# Nitrososphaera viennensis amoA (Ammonia monooxygenase subunit A)

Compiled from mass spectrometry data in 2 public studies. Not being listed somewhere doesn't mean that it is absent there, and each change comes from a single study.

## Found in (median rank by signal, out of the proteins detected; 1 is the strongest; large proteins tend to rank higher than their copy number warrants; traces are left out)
• cultured cells — #170 of 1000 (1 study)

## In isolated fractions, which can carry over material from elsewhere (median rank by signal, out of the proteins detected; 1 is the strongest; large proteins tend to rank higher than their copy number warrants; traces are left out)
• cultured cells, membranes — #5 of 530 (1 study)

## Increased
• Nitrososphaera viennensis strain EN76 cultures; 0.1 mM vs 2 mM inorganic carbon, with catalase: 1.6x (n=9)